rplF (Large ribosomal subunit protein uL6) in Francisella tularensis [A0Q4J8]

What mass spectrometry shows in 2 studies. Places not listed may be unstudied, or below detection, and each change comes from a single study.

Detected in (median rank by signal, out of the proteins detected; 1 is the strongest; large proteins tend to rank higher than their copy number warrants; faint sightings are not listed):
cultured cells; rank 65 of 1300 (1 study)

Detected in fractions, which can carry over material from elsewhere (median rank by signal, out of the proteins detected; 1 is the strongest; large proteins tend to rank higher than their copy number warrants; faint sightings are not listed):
cultured cells, membranes; rank 40 of 1100 (1 study)

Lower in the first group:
lpxD1 null mutant vs wild type, both at 21 °C — membrane-enriched fraction of Francisella tularensis subsp. novicida U112 cultures — 1.7-fold (n=3)
lpxD1 null mutant vs wild type, both at 25 °C — membrane-enriched fraction of Francisella tularensis subsp. novicida U112 cultures — 1.7-fold (n=3)